# ANKFY1 Ankyrin repeat and FYVE domain containing 1, Gallus gallus [F1NSB6]

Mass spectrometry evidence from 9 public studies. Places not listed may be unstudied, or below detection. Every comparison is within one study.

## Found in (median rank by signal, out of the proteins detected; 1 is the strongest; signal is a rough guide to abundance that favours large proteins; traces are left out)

- midbrain	#1200 of 5800 (1 study)
- brain	#1500 of 6300 (1 study)
- liver	#1100 of 3300 (2 studies, 780 to 1400)
- embryonic fibroblasts	#1100 of 2300 (1 study)
- chondrogenic micromass culture	#1800 of 5900 (1 study)
- bursa of Fabricius (Gallus gallus with Reticuloendotheliosis virus)	#1800 of 5600 (1 study)
- DT40 cells	#2200 of 5100 (2 studies, 1800 to 2600)